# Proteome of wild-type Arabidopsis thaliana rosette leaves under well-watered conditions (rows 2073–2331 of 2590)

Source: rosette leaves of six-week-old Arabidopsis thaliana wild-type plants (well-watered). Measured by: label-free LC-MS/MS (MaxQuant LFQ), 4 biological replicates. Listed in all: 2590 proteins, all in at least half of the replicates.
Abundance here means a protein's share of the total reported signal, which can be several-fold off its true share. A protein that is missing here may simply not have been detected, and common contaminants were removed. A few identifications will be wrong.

rank	symbol	protein_name	amount (ppm)	detected_in
2073	GLPK	Glycerol kinase	17	3/4
2074	At3g07320	glucan endo-1,3-beta-D-glucosidase	17	4/4
2075	DRG1/DRG2	Developmentally-regulated G-protein 1	17	3/4
2076	APK1	Adenylyl-sulfate kinase 1, chloroplastic	17	3/4
2077	YSL6	Probable metal-nicotianamine transporter YSL6	17	3/4
2078	SPS4	Sucrose-phosphate synthase 4	17	4/4
2079	CSY2	Citrate synthase 2, peroxisomal	17	4/4
2080	PRP8A/PRP8B	Pre-mRNA-processing-splicing factor 8A	17	3/4
2081	GAMMA-ADR	AP-1 complex subunit gamma-1	17	3/4
2082	UROS	Uroporphyrinogen-III synthase, chloroplastic	17	4/4
2083	SH3P1	SH3 domain-containing protein 1	17	4/4
2084	PI4KA1	Phosphatidylinositol 4-kinase alpha 1	17	3/4
2085	ACLB-2	ATP-citrate synthase beta chain protein 2	17	3/4
2086	At2g34930	Disease resistance family protein / LRR family protein	17	4/4
2087	PPD2	PsbP domain-containing protein 2, chloroplastic	17	4/4
2088	SMT1	Cycloartenol-C-24-methyltransferase	17	3/4
2089	HLB1	Protein HLB1	16	3/4
2090	UPL2	E3 ubiquitin-protein ligase UPL2	16	4/4
2091	PFD6	Prefoldin subunit 6	16	4/4
2092	PYD2	Dihydropyrimidinase	16	3/4
2093	KEA3	K(+) efflux antiporter 3, chloroplastic	16	4/4
2094	PBP1/PBP2	PYK10-binding protein 1	16	3/4
2095	BCAT5	Branched-chain-amino-acid aminotransferase 5, chloroplastic	16	4/4
2096	At5g48790	LOW PSII ACCUMULATION protein (DUF1995)	16	2/4
2097	MPK4/MPK11	Mitogen-activated protein kinase 4	16	3/4
2098	At4g38225	Glycerol kinase	16	3/4
2099	ATAB2	Protein TAB2 homolog, chloroplastic	16	3/4
2100	APL3	Glucose-1-phosphate adenylyltransferase large subunit 3, chloroplastic	16	4/4
2101	VDAC4	Mitochondrial outer membrane protein porin 4	16	2/4
2102	PCNA/PCNA2	Proliferating cellular nuclear antigen 1	16	3/4
2103	At1g67680	Signal recognition particle subunit SRP72	16	4/4
2104	RPL8C	Large ribosomal subunit protein uL2x	16	3/4
2105	SEC6	Exocyst complex component SEC6	16	4/4
2106	At4g17260	L-lactate dehydrogenase	16	3/4
2107	At3g01660	At3g01660	16	4/4
2108	CYOP	Probable cytosolic oligopeptidase A	16	3/4
2109	CPP1	Protein CHAPERONE-LIKE PROTEIN OF POR1, chloroplastic	16	3/4
2110	BRR2A	DExH-box ATP-dependent RNA helicase DExH12	16	4/4
2111	AT1G09850.1		16	3/4
2112	At3g45770	Enoyl-[acyl-carrier-protein] reductase, mitochondrial	16	3/4
2113	CYP21-4	Peptidyl-prolyl cis-trans isomerase CYP21-4	16	4/4
2114	GAMMACA3	Gamma carbonic anhydrase 3, mitochondrial	16	3/4
2115	ARASP	Membrane metalloprotease ARASP, chloroplastic	16	4/4
2116	4CL1	4-coumarate--CoA ligase 1	16	4/4
2117	At5g45020	AT5g45020/K21C13_21	16	4/4
2118	At5g39590	(thale cress) hypothetical protein	16	3/4
2119	FAX2	Protein FATTY ACID EXPORT 2, chloroplastic	16	3/4
2120	ABCF1	ABC transporter F family member 1	16	4/4
2121	ALDH10A9	Aminoaldehyde dehydrogenase ALDH10A9, peroxisomal	16	3/4
2122	rps14	Small ribosomal subunit protein uS14c	16	2/4
2123	AT5G38530.1	TSBtype2	16	4/4
2124	At5g63180	Probable pectate lyase 22	16	3/4
2125	FAAH	Fatty acid amide hydrolase	16	4/4
2126	At5g64250	Uncharacterized protein	15	4/4
2127	At1g22430	Alcohol dehydrogenase-like 1	15	4/4
2128	At5g22620	Probable 2-carboxy-D-arabinitol-1-phosphatase	15	4/4
2129	At1g43690	Uncharacterized protein At1g43690	15	3/4
2130	MENB	1,4-dihydroxy-2-naphthoyl-CoA synthase, peroxisomal	15	4/4
2131	PES1	Phytyl ester synthase 1, chloroplastic	15	3/4
2132	LTP7	Non-specific lipid-transfer protein 7	15	4/4
2133	FLR1	Leucine-rich repeat protein FLOR 1	15	3/4
2134	DRP2A	Dynamin-2A	15	3/4
2135	EXLB1	Expansin-like B1	15	2/4
2136	E1-BETA-2	Pyruvate dehydrogenase E1 component subunit beta-3, chloroplastic	15	2/4
2137	CSN3	COP9 signalosome complex subunit 3	15	3/4
2138	CHUP1	Protein CHUP1, chloroplastic	15	3/4
2139	ACA10	Calcium-transporting ATPase 10, plasma membrane-type	15	4/4
2140	RABA2C/RABA2B/RABA2D	Ras-related protein RABA2c	15	3/4
2141	GSTU16	Glutathione S-transferase U16	15	4/4
2142	AT5G08060.1		15	3/4
2143	At5g61510	Probable quinone oxidoreductase	15	3/4
2144	PAP11	Probable plastid-lipid-associated protein 11, chloroplastic	15	4/4
2145	COX5B-2	Cytochrome c oxidase subunit 5b-2, mitochondrial	15	4/4
2146	AOX1A/AOX1C	Ubiquinol oxidase 1a, mitochondrial	15	3/4
2147	AT5G62350.1		15	4/4
2148	FER	Receptor-like protein kinase FERONIA	15	3/4
2149	CYTB5-C	Cytochrome B5 isoform C	15	2/4
2150	NSP5	Thiohydroximate-O-sulfate sulfur/sulfate-lyase (nitrile-forming) NSP5	15	4/4
2151	UBP6/UBP7	Ubiquitin carboxyl-terminal hydrolase 6	15	4/4
2152	AT4G20760.1		15	4/4
2153	FIM1/FIM5	Fimbrin-1	15	4/4
2154	TMN7	Transmembrane 9 superfamily member 7	15	3/4
2155	At5g20060	Alpha/beta-Hydrolases superfamily protein	15	3/4
2156	DRMH1	Dormancy-associated protein homolog 1	15	3/4
2157	TOM9-2	Mitochondrial import receptor subunit TOM9-2	15	2/4
2158	At3g50270	HXXXD-type acyl-transferase family protein	15	4/4
2159	At2g34810	Berberine bridge enzyme-like 16	14	4/4
2160	AT5G08540.1		14	4/4
2161	ENT1	Equilibrative nucleotide transporter 1	14	4/4
2162	At5g16400	Thioredoxin F2, chloroplastic	14	4/4
2163	CFIS2	Pre-mRNA cleavage factor Im 25 kDa subunit 2	14	4/4
2164	GUN4	Tetrapyrrole-binding protein, chloroplastic	14	4/4
2165	FLAP1	FLUCTUATING-LIGHT-ACCLIMATION protein 1, chloroplastic	14	3/4
2166	AT4G17720.1		14	4/4
2167	AT5G43960.2		14	3/4
2168	CHI3	Probable chalcone--flavanone isomerase 3	14	2/4
2169	HISN3	1-(5-phosphoribosyl)-5-[(5-phosphoribosylamino)methylideneamino] imidazole-4-carboxamide isomerase HISN3, chloroplastic	14	4/4
2170	OST1A	Dolichyl-diphosphooligosaccharide--protein glycosyltransferase subunit 1A	14	3/4
2171	At4g12980	Cytochrome b561 and DOMON domain-containing protein At4g12980	14	3/4
2172	TPS5	Alpha,alpha-trehalose-phosphate synthase [UDP-forming] 5	14	3/4
2173	AT1G65540.1		14	4/4
2174	At2g45060	Alanine-tRNA ligase	14	2/4
2175	RFNR1/RFNR2	Ferredoxin--NADP reductase, root isozyme 1, chloroplastic	14	3/4
2176	AP17	AP-2 complex subunit sigma	14	2/4
2177	PHOS32	Universal stress protein PHOS32	14	2/4
2178	SEC221	25.3 kDa vesicle transport protein SEC22-1	14	3/4
2179	At2g36410	Expressed protein	14	2/4
2180	At4g24350	Phosphorylase superfamily protein	14	3/4
2181	USP	UDP-sugar pyrophosphorylase	14	4/4
2182	At5g24710	Uncharacterized protein At5g24710	14	4/4
2183	AT3G48720.1		14	3/4
2184	At3g15020	Malate dehydrogenase 2, mitochondrial	14	4/4
2185	Mge2	GrpE protein homolog 2, mitochondrial	14	4/4
2186	SAM2	S-adenosylmethionine synthase 2	14	4/4
2187	DAPB3	Dihydrodipicolinate reductase-like protein CRR1, chloroplastic	14	3/4
2188	TIF3K1	Eukaryotic translation initiation factor 3 subunit K	14	3/4
2189	At5g16450/At3g02770	Putative 4-hydroxy-4-methyl-2-oxoglutarate aldolase 2	13	2/4
2190	At3g04830	ER membrane protein complex subunit 2	13	4/4
2191	TIM23-2	Mitochondrial import inner membrane translocase subunit TIM23-2	13	3/4
2192	TPLATE	Protein TPLATE	13	3/4
2193	F3H	Naringenin,2-oxoglutarate 3-dioxygenase	13	3/4
2194	AGD9	Probable ADP-ribosylation factor GTPase-activating protein AGD9	13	3/4
2195	SCPL25	Serine carboxypeptidase-like 25	13	3/4
2196	RPL13AD	Large ribosomal subunit protein uL13w	13	2/4
2197	At4g36750	Probable NAD(P)H dehydrogenase (quinone) FQR1-like 2	13	2/4
2198	At2g43630	Nucleusenvelope protein	13	2/4
2199	At2g33255	Haloacid dehalogenase-like hydrolase domain-containing protein At2g33255	13	2/4
2200	At4g35360	Pantothenate kinase	13	4/4
2201	At5g48370	HotDog ACOT-type domain-containing protein	13	4/4
2202	SKL1	Probable inactive shikimate kinase like 1, chloroplastic	13	3/4
2203	At5g27390	PsbP C-terminal domain-containing protein	13	3/4
2204	PANK2	Pantothenate kinase 2	13	3/4
2205	PLC1	Phosphoinositide phospholipase C 1	13	4/4
2206	At5g17000	2-alkenal reductase [NAD(P)(+)]	13	2/4
2207	At1g16790	At1g16790	13	3/4
2208	PLDGAMMA1	Phospholipase D gamma 1	13	4/4
2209	CSI1	Protein CELLULOSE SYNTHASE INTERACTIVE 1	13	4/4
2210	MRS2-11	Magnesium transporter MRS2-11, chloroplastic	13	4/4
2211	GPP2	(DL)-glycerol-3-phosphatase 2	13	3/4
2212	OVA7	Serine--tRNA ligase, chloroplastic/mitochondrial	13	4/4
2213	SSL9	Protein STRICTOSIDINE SYNTHASE-LIKE 9	13	2/4
2214	BIG2	Brefeldin A-inhibited guanine nucleotide-exchange protein 2	13	3/4
2215	AT3G22950.2		13	4/4
2216	TET8	Tetraspanin-8	13	2/4
2217	AT3G59870.1		13	4/4
2218	At2g36835	(thale cress) hypothetical protein	13	3/4
2219	GLL23	Inactive GDSL esterase/lipase-like protein 23	13	4/4
2220	At5g07830	Heparanase-like protein 1	12	2/4
2221	RANBP1A	Ran-binding protein 1 homolog a	12	4/4
2222	At5g27560	DUF1995 domain protein, putative (DUF1995)	12	2/4
2223	VAMP711	Vesicle-associated membrane protein 711	12	4/4
2224	LRX3	Leucine-rich repeat extensin-like protein 3	12	4/4
2225	NUP155	Nuclear pore complex protein NUP155	12	4/4
2226	HSP70-14	Heat shock 70 kDa protein 14	12	3/4
2227	AT3G11070.1		12	3/4
2228	CSN4	COP9 signalosome complex subunit 4	12	4/4
2229	TH1	Thiamine biosynthetic bifunctional enzyme TH1, chloroplastic	12	4/4
2230	At1g73180	Eukaryotic translation initiation factor 2A	12	4/4
2231	FAD7	sn-2 acyl-lipid omega-3 desaturase (ferredoxin), chloroplastic	12	4/4
2232	At3g18860	Transducin family protein / WD-40 repeat family protein	12	4/4
2233	CRRSP55	Cysteine-rich repeat secretory protein 55	12	4/4
2234	MVD1	Diphosphomevalonate decarboxylase MVD1, peroxisomal	12	2/4
2235	At4g23730	glucose-6-phosphate 1-epimerase	12	4/4
2236	At3g27570	AT3g27570/MMJ24_12	12	3/4
2237	At2g05310	Transmembrane protein	12	3/4
2238	ECH	Golgi apparatus membrane protein-like protein ECHIDNA	12	2/4
2239	MPC4	Mitochondrial pyruvate carrier 4	12	4/4
2240	GSDA	Guanosine deaminase	12	2/4
2241	At3g49470	Nascent polypeptide-associated complex subunit alpha-like protein 2	12	4/4
2242	AT3G05000.1		12	3/4
2243	At5g57460	AT5G57460 protein	12	3/4
2244	TET3	Tetraspanin-3	12	3/4
2245	LHCA5	Photosystem I chlorophyll a/b-binding protein 5, chloroplastic	12	4/4
2246	RAD52-2	DNA repair RAD52-like protein 2, chloroplastic	12	2/4
2247	PDLP3	Plasmodesmata-located protein 3	12	3/4
2248	ALDH3H1	Aldehyde dehydrogenase family 3 member H1	12	4/4
2249	CSP1	Cold shock protein 1	12	4/4
2250	CITRX	Thioredoxin-like protein CITRX, chloroplastic	12	2/4
2251	CRT2	Calreticulin-2	12	2/4
2252	SS3	Starch synthase 3, chloroplastic/amyloplastic	11	3/4
2253	At1g08160	Uncharacterized protein At1g08160	11	3/4
2254	CHLI2	Magnesium-chelatase subunit ChlI-2, chloroplastic	11	4/4
2255	CP33	RNA-binding protein CP33, chloroplastic	11	2/4
2256	SQD2	Sulfoquinovosyl transferase SQD2	11	2/4
2257	RABA1F	Ras-related protein RABA1f	11	4/4
2258	MPPalpha2	Probable mitochondrial-processing peptidase subunit alpha-2, chloroplastic/mitochondrial	11	4/4
2259	CYP97A3	Protein LUTEIN DEFICIENT 5, chloroplastic	11	2/4
2260	OVA9	Glutamine--tRNA ligase, cytoplasmic	11	3/4
2261	At5g58030	Trafficking protein particle complex subunit	11	2/4
2262	SCPL11	Serine carboxypeptidase-like 11	11	4/4
2263	At1g09870	Multiple inositol polyphosphate phosphatase 1	11	3/4
2264	At5g52420	DUF7733 domain-containing protein	11	4/4
2265	MIK2	MDIS1-interacting receptor like kinase 2	11	4/4
2266	At5g04885	Uncharacterized protein At5g04885	11	3/4
2267	REC2	Protein REDUCED CHLOROPLAST COVERAGE 2	11	4/4
2268	FMOGS-OX3	Flavin-containing monooxygenase FMO GS-OX3	11	3/4
2269	At4g32940	Vacuolar-processing enzyme gamma-isozyme	11	3/4
2270	VSR1	Vacuolar-sorting receptor 1	11	4/4
2271	ARP7	Actin-related protein 7	11	3/4
2272	RBSK	Ribokinase	11	2/4
2273	At3g32930	6,7-dimethyl-8-ribityllumazine synthase	11	3/4
2274	EDS1	Protein EDS1	11	3/4
2275	At4g38690	(thale cress) hypothetical protein	11	3/4
2276	SEC3A/SEC3B	Exocyst complex component SEC3A	11	3/4
2277	At2g33845	Expressed protein	11	3/4
2278	LIR1	Light-regulated protein 1, chloroplastic	11	3/4
2279	At2g46100	(thale cress) hypothetical protein	11	2/4
2280	MKK2	Mitogen-activated protein kinase kinase 2	11	2/4
2281	PGDH2	D-3-phosphoglycerate dehydrogenase 2, chloroplastic	11	4/4
2282	CBF5	H/ACA ribonucleoprotein complex subunit 4	11	3/4
2283	ADT2	Arogenate dehydratase/prephenate dehydratase 2, chloroplastic	11	3/4
2284	At1g66520	Methionyl-tRNA formyltransferase, mitochondrial	11	3/4
2285	ACT11	Actin-11	11	2/4
2286	ACA11	Putative calcium-transporting ATPase 11, plasma membrane-type	11	3/4
2287	At5g17190	Endoplasmic reticulum transmembrane protein	11	3/4
2288	MORF2	Multiple organellar RNA editing factor 2, chloroplastic	11	4/4
2289	LDOX	Leucoanthocyanidin dioxygenase	11	2/4
2290	RAD23C	Ubiquitin receptor RAD23c	11	3/4
2291	ATR2	NADPH--cytochrome P450 reductase 2	11	2/4
2292	At3g59840	Allyl alcohol dehydrogenase-like protein	10	4/4
2293	TATB	Sec-independent protein translocase protein TATB, chloroplastic	10	2/4
2294	CTPA1	Carboxyl-terminal-processing peptidase 1, chloroplastic	10	3/4
2295	At3g05900	Uncharacterized protein	10	4/4
2296	CPK32	Calcium-dependent protein kinase 32	10	2/4
2297	NTF2B	Nuclear transport factor 2B	10	2/4
2298	KIN14A	Kinesin-like protein KIN-14A	10	2/4
2299	NCA1	Protein NCA1	10	4/4
2300	RPS29A	Small ribosomal subunit protein uS14z/uS14y/uS14x	10	4/4
2301	RPN3B	26S proteasome non-ATPase regulatory subunit 3 homolog B	10	2/4
2302	At5g64460	Phosphoglycerate mutase-like protein 1	10	4/4
2303	At1g53430	Probable LRR receptor-like serine/threonine-protein kinase At1g53430	10	4/4
2304	HISN7	Bifunctional phosphatase IMPL2, chloroplastic	10	3/4
2305	NCER2	Neutral ceramidase 2	10	4/4
2306	CYP89A2	Cytochrome P450 89A2	10	4/4
2307	RP1	Pyruvate, phosphate dikinase regulatory protein 1, chloroplastic	9.9	2/4
2308	At3g56130	Lipoyl-binding domain-containing protein	9.9	4/4
2309	LPAT1	1-acyl-sn-glycerol-3-phosphate acyltransferase LPAT1, chloroplastic	9.9	3/4
2310	TFCA	Tubulin-folding cofactor A	9.9	2/4
2311	At2g23820	5'-deoxynucleotidase	9.9	3/4
2312	At5g42220	AT5g42220/K5J14_2	9.9	4/4
2313	NTF2	Nuclear transport factor 2	9.9	3/4
2314	RAD52-1	DNA repair RAD52-like protein 1, mitochondrial	9.8	3/4
2315	RPL32B	Large ribosomal subunit protein eL32y	9.8	2/4
2316	SSL3	Protein STRICTOSIDINE SYNTHASE-LIKE 3	9.8	4/4
2317	WAT1	Protein WALLS ARE THIN 1	9.8	4/4
2318	YIP4B	Protein YIP4b	9.8	2/4
2319	MBD10	Methyl-CpG-binding domain-containing protein 10	9.7	4/4
2320	At2g21860	At2g21860/F7D8.18	9.7	4/4
2321	TMN11	Transmembrane 9 superfamily member 11	9.7	3/4
2322	At4g08520	Coatomer subunit zeta-3	9.6	2/4
2323	RFS5	Probable galactinol--sucrose galactosyltransferase 5	9.6	2/4
2324	At3g13800	At3g13800	9.6	2/4
2325	VPS29	Vacuolar protein sorting-associated protein 29	9.6	2/4
2326	At3g01920	Threonylcarbamoyl-AMP synthase	9.6	2/4
2327	AKR4C10/AKR4C8	Aldo-keto reductase family 4 member C10	9.5	3/4
2328	At3g26380	Alpha-galactosidase	9.5	3/4
2329	At3g08943	ARM repeat superfamily protein	9.5	2/4
2330	RHON1	Rho-N domain-containing protein 1, chloroplastic	9.5	4/4
2331	OFUT15	O-fucosyltransferase 15	9.4	3/4